== Mus musculus Gprin1 – G protein-regulated inducer of neurite outgrowth 1 [Q3UNH4] ==

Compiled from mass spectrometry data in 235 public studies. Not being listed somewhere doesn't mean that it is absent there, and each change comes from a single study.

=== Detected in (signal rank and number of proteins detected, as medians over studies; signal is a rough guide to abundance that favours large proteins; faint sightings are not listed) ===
• cultured hippocampal neurons [no. 100 of 4400 (1 study)]
• prefrontal cortex [no. 140 of 5600 (4 studies, 44 to 220)]
• thalamus [no. 310 of 8800 (1 study)]
• dentate gyrus [no. 290 of 3800 (2 studies, 210 to 370)]
• cortical neurons (Mus musculus with West Nile virus) [no. 360 of 4800 (1 study)]
• cortical neurons [no. 460 of 4900 (9 studies, middle half 450 to 670)]
• cortex [no. 330 of 2500 (5 studies, 220 to 1100)]
• mixed forebrain culture [no. 400 of 3300 (1 study)]
• olfactory bulb [no. 420 of 3600 (3 studies, 280 to 860)]
• hippocampus [no. 440 of 4100 (48 studies, middle half 270 to 680)]
• embryo head [no. 640 of 7400 (1 study)]
• cerebral cortex [no. 510 of 4400 (16 studies, middle half 240 to 760)]
• cortico-hippocampal neurons [no. 490 of 3800 (1 study)]
• medial prefrontal cortex [no. 410 of 2400 (1 study)]
• brain [no. 630 of 4700 (44 studies, middle half 270 to 940)]
• frontal cortex [no. 640 of 4200 (3 studies, 540 to 880)]
• hippocampal neurons [no. 890 of 7300 (2 studies, 780 to 1000)]
• primary neurons [no. 840 of 5000 (2 studies, 570 to 1100)]
• neural retina [no. 940 of 6200 (2 studies, 620 to 1300)]
• ventral tegmental area [no. 690 of 3200 (1 study)]
• Purkinje cells [no. 690 of 2600 (1 study)]
• cerebellum [no. 810 of 3500 (12 studies, middle half 620 to 1100)]
• motor cortex [no. 660 of 2100 (1 study)]
• lung tumor [no. 1000 of 4400 (1 study)]
• retina [no. 1000 of 4400 (13 studies, middle half 760 to 1300)]
• hippocampal graft (Homo sapiens with Mus musculus) [no. 1500 of 7600 (1 study)]
• hypothalamus [no. 1300 of 5000 (8 studies, middle half 1100 to 1400)]
• dentate gyrus granule cell layer [no. 1100 of 3700 (1 study)]
• corpus callosum [no. 1300 of 5100 (2 studies, 870 to 1800)]
• forebrain [no. 1300 of 4700 (2 studies, 450 to 2200)]
• embryonic cerebral cortex [no. 1500 of 6200 (2 studies, 1100 to 1900)]
• cortical projection neurons [no. 750 of 1400 (1 study)]
• nucleus accumbens [no. 1200 of 3600 (2 studies, 880 to 1500)]
• striatum [no. 1400 of 5100 (9 studies, middle half 750 to 1600)]
• neuroblastoma tumor [no. 1900 of 8200 (2 studies, 1400 to 2500)]
• hippocampal CA pyramidal cell layer [no. 1300 of 3800 (1 study)]
• forebrain excitatory neurons [no. 1500 of 4700 (1 study)]
• pancreatic beta cells [no. 1200 of 2700 (2 studies, 450 to 1900)]
• pancreatic islets [no. 2000 of 7200 (4 studies, 1600 to 3800)]
• MIN6 cells [no. 2400 of 8300 (1 study)]
• Neuro-2a cells [no. 1900 of 5500 (2 studies, 1000 to 2900)]
• brainstem [no. 1900 of 5000 (2 studies, 1300 to 2500)]
• inhibitory forebrain neurons [no. 1700 of 3800 (1 study)]
• hippocampal slice culture [no. 1200 of 1800 (1 study)]
• spinal cord [no. 1700 of 3400 (4 studies, 790 to 2300)]
• midbrain [no. 2200 of 5100 (1 study)]
• circle of Willis [no. 2300 of 4000 (1 study)]

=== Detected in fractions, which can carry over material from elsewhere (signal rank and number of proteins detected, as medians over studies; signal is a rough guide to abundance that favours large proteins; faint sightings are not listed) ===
• brain, membranes [no. 100 of 3900 (3 studies, 95 to 580)]
• forebrain, integral membranes [no. 79 of 1900 (1 study)]
• cerebral cortex, synaptic fraction [no. 85 of 1700 (1 study)]
• cerebral cortex, synaptic membranes [no. 84 of 1100 (1 study)]
• brain, synaptoneurosomes [no. 170 of 4300 (1 study)]
• cerebral cortex, synaptoneurosomes [no. 200 of 5500 (2 studies, 64 to 330)]
• hippocampus, FACS-sorted mossy fiber synaptosomes [no. 140 of 2400 (1 study)]
• hippocampus, synaptosomes [no. 320 of 3900 (6 studies, 31 to 840)]
• hippocampus, autophagic vesicles [no. 240 of 1800 (1 study)]
• brain, synaptosomes [no. 240 of 1800 (1 study)]
• hippocampus, P2 membrane fraction [no. 320 of 2900 (1 study)]
• cerebral cortex, synaptosomes [no. 520 of 6400 (2 studies, 67 to 970)]
• hippocampus, synaptic membranes [no. 420 of 2900 (1 study)]
• cerebellar neurons, axons [no. 280 of 1100 (1 study)]
• brain, mitochondria [no. 510 of 3100 (1 study)]
• synaptosomes [no. 450 of 2300 (2 studies, 440 to 450)]
• frontal cortex, synaptosomes [no. 550 of 3000 (1 study)]
• prefrontal cortex, synaptic membranes [no. 580 of 3100 (1 study)]
• cortical neuron neurites, neurites [no. 780 of 4500 (1 study)]
• cerebellum, synaptic membranes [no. 660 of 3000 (1 study)]
• striatum, synaptosomes [no. 790 of 4300 (2 studies, 220 to 1400)]
• brain, extracellular vesicles [no. 560 of 2100 (1 study)]
• inferior colliculus, synaptosome-enriched P2 fraction [no. 860 of 4700 (1 study)]
• brain, synaptic vesicles [no. 720 of 3100 (1 study)]
• cortical neuron soma, soma [no. 980 of 5800 (1 study)]
• striatum synaptosomes, synaptosomes [no. 680 of 2500 (1 study)]
• spinal cord, insoluble fraction [no. 1000 of 3800 (1 study)]
• retina, membranes [no. 1100 of 4200 (1 study)]
• hippocampus, cytosol [no. 1600 of 7800 (1 study)]
• cerebral cortex, cytosol [no. 1700 of 8200 (1 study)]

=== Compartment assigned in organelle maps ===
• plasma membrane [cortical neurons, primary neurons]

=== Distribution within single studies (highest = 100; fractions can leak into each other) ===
• telencephalon 100, cerebellum 77, spleen 43, lung 33, down to liver 19
• brain 100, kidney 10, liver 10
• brain 100, kidney 16, liver 15
• brain 100, large intestine 3
• dorsal spinal cord 100
• hippocampus 100, frontal cortex 99, olfactory bulb 91, tectum 41, down to septum 36

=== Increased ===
• neocortex lysate of CD-1 mice; E15.5 vs E14: 3.1x (n=3)
• neocortex lysate of CD-1 mice; P0 vs E17: 2.1x (n=3)
• polysome fraction from neocortex of CD-1 mice; E17 vs E15.5: 2.3x (n=3)
• striatum of mice; R6/2 vs non-carrier, both with astrocyte-targeted ZFP: 1.7x (n=3)

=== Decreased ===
• cranial motor neurons induced from mouse embryonic stem cells; cyclopiazonic acid (36 h) vs untreated: 1.8x (n=2)
• microdissected small cell lung cancer tumor areas from formalin-fixed lungs of RPF genetically engineered mice; cisplatin-treated alveolar lesions vs vehicle-treated central lesions: 4.1x (n=3)
• pancreatic islets of female mice; beta-cell Vps41 knockout vs floxed control: 1.6x (n=3)
• YFP-high sorted Purkinje neurons of mice; Mfn2 knockout vs control, at 8 weeks: 1.8x (n=3)
• sciatic nerve tissue of adult mice; low-pain neuromas vs uninjured intact nerves: 1.4x (n=6)
• sciatic nerve tissue of adult mice; high-pain neuromas vs uninjured intact nerves: 1.4x (n=6)

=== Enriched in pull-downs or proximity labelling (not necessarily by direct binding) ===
• immunoprecipitates from adult mouse brain lysates; anti-Gαo immunoprecipitate (GDP-treated lysate) vs control IgG immunoprecipitate: 6.4x (n=3)
• immunoprecipitates from adult mouse brain lysates; anti-Gαo immunoprecipitate (GTPγS-treated lysate) vs control IgG immunoprecipitate: 16x (n=3)
• streptavidin pull-downs from brainstem of adult mice; TH-Cre;Rosa26-TurboID biotinylated-protein pull-down vs wild-type without TurboID: 17x (n=3)
• streptavidin pull-downs from cortex of adult mice; Camk2a-TurboID neuron pull-down vs no-TurboID control pull-down: 29x (n=3)
• BioID streptavidin pull-downs from cultured mouse cortical neurons; SNCA BioID pull-down vs luciferase BioID control: 2.1x (n=3)
• streptavidin pull-downs from somatosensory cortex of Tlx3-Cre mice (layer 5 IT neurons); PSD-targeted TurboID vs no TurboID: 2.1x (n=2)
• streptavidin pull-downs from somatosensory cortex of Sim1-Cre mice (layer 5 PT neurons); PSD-targeted TurboID vs no TurboID: 2.2x (n=2)
• streptavidin pull-downs from ventral midbrain of adult mice with APEX2 expressed in dopaminergic neurons; APEX2 labeling vs APEX2-negative control: quantified only in VM APEX2 (n=4)

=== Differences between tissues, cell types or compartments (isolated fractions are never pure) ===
• Mus musculus; brain capillary fraction vs whole brain lysate: 37x lower (n=4)
• Mus musculus synaptic membranes; cerebellum vs hippocampus, males: 1.6x lower (n=4)
• Mus musculus; cerebellum vs frontal cortex: 2.5x lower (n=8)
• Mus musculus; dorsal spinal cord vs dorsal root ganglia: quantified only in Spinal cord (n=6)
• Mus musculus; kidney vs brain: 9.9x lower (n=2)
• Mus musculus; kidney vs brain: 6.6x lower (n=2)
• Mus musculus; liver vs brain: 9.8x lower (n=2)
• Mus musculus; liver vs brain: 6.8x lower (n=2)
• mouse neural stem cells; nucleus vs whole cell input: 1.6x lower (n=4)

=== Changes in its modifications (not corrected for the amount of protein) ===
• S345 phosphorylation (Q3UNH4): cultured hippocampal neurons from mouse embryos (DIV21); high KCl (56 mM, 5 min) vs low KCl (5.6 mM, 5 min): 1.7x higher (n=4)
• S348 phosphorylation (Q3UNH4): hippocampus of adult male C57BL/6N mice; pilocarpine-induced status epilepticus vs mock treatment, both 4 h after, diazepam given to both: 1.9x higher (n=4)
• S369 phosphorylation (Q3UNH4): brain (anterior left hemisphere) of mice; P301S (PS19) tauopathy model vs wild type: 1.8x higher (n=4)
• S440 phosphorylation (Q3UNH4): hippocampus of adult male C57BL/6N mice; pilocarpine-induced status epilepticus vs mock treatment, both 4 h after, diazepam given to both: 1.5x lower (n=4)
• S468 phosphorylation (Q3UNH4): cultured hippocampal neurons from mouse embryos (DIV21); high KCl (56 mM, 5 min) vs low KCl (5.6 mM, 5 min): 1.8x higher (n=4)
• S468 phosphorylation (Q3UNH4): hippocampus of adult male C57BL/6N mice; pilocarpine-induced status epilepticus vs mock treatment, both 4 h after, diazepam given to both: 1.3x lower (n=4)
• S540 phosphorylation (Q3UNH4): cultured hippocampal neurons from mouse embryos (DIV21); high KCl (56 mM, 5 min) vs low KCl (5.6 mM, 5 min): 2.3x higher (n=4)
• S576 phosphorylation (Q3UNH4): hippocampus of adult male C57BL/6N mice; pilocarpine-induced status epilepticus vs mock treatment, both 4 h after, diazepam given to both: 1.8x lower (n=4)
• S576 phosphorylation (Q3UNH4): hippocampus of adult male C57BL/6N mice; pilocarpine-induced status epilepticus vs mock treatment, both 24 h after, diazepam given to both: 1.3x lower (n=4)
• S618 phosphorylation (Q3UNH4): hippocampus of adult male C57BL/6N mice; pilocarpine-induced status epilepticus vs mock treatment, both 4 h after, diazepam given to both: 2.5x lower (n=4)
• S618 and/or S620 phosphorylation (Q3UNH4): brain (anterior left hemisphere) of mice; P301S (PS19) tauopathy model vs wild type: 2x higher (n=4)
• S620 phosphorylation (Q3UNH4): cultured hippocampal neurons from mouse embryos (DIV21); high KCl (56 mM, 5 min) vs low KCl (5.6 mM, 5 min): 2.3x lower (n=4)
• S620 phosphorylation (Q3UNH4): hippocampus of adult male C57BL/6N mice; pilocarpine-induced status epilepticus vs mock treatment, both 4 h after, diazepam given to both: 1.8x lower (n=4)
• S622 phosphorylation (Q3UNH4): cultured hippocampal neurons from mouse embryos (DIV21); high KCl (56 mM, 5 min) vs low KCl (5.6 mM, 5 min): 1.8x lower (n=4)
• S622 phosphorylation (Q3UNH4): hippocampus of adult male C57BL/6N mice; pilocarpine-induced status epilepticus vs mock treatment, both 4 h after, diazepam given to both: 1.9x lower (n=4)
• S679 phosphorylation (Q3UNH4): hippocampus of adult male C57BL/6N mice; pilocarpine-induced status epilepticus vs mock treatment, both 4 h after, diazepam given to both: 1.4x lower (n=4)
• S7 phosphorylation (Q3UNH4): cortex of 4-6 week-old mice; TrkC D240A;D242A knock-in vs wild type: 1.3x higher (n=4)
• S7 phosphorylation (Q3UNH4): hippocampus of 4-week-old mice; TrkC D240A;D242A knock-in vs wild type: 1.4x higher (n=4)
• S714 phosphorylation (Q3UNH4): hippocampus of adult male C57BL/6N mice; pilocarpine-induced status epilepticus vs mock treatment, both 4 h after, diazepam given to both: 1.4x higher (n=4)
• S764 phosphorylation (Q3UNH4): cultured hippocampal neurons from mouse embryos (DIV21); high KCl (56 mM, 5 min) vs low KCl (5.6 mM, 5 min): 2.8x lower (n=4)
• S771 phosphorylation (Q3UNH4): cultured hippocampal neurons from mouse embryos (DIV21); high KCl (56 mM, 5 min) vs low KCl (5.6 mM, 5 min): 3.4x lower (n=4)
• S780 phosphorylation (Q3UNH4): hippocampus of adult male C57BL/6N mice; pilocarpine-induced status epilepticus vs mock treatment, both 4 h after, diazepam given to both: 1.4x higher (n=4)
• T443 phosphorylation (Q3UNH4): cultured hippocampal neurons from mouse embryos (DIV21); high KCl (56 mM, 5 min) vs low KCl (5.6 mM, 5 min): 1.4x lower (n=4)
• T503 phosphorylation (Q3UNH4): cultured hippocampal neurons from mouse embryos (DIV21); high KCl (56 mM, 5 min) vs low KCl (5.6 mM, 5 min): 1.6x lower (n=4)
• T575 phosphorylation (Q3UNH4): hippocampus of adult male C57BL/6N mice; pilocarpine-induced status epilepticus vs mock treatment, both 4 h after, diazepam given to both: 1.6x lower (n=4)
• T575 phosphorylation (Q3UNH4): hippocampus of adult male C57BL/6N mice; pilocarpine-induced status epilepticus vs mock treatment, both 24 h after, diazepam given to both: 1.3x lower (n=4)
• T652 phosphorylation (Q3UNH4): cultured hippocampal neurons from mouse embryos (DIV21); high KCl (56 mM, 5 min) vs low KCl (5.6 mM, 5 min): 1.6x lower (n=4)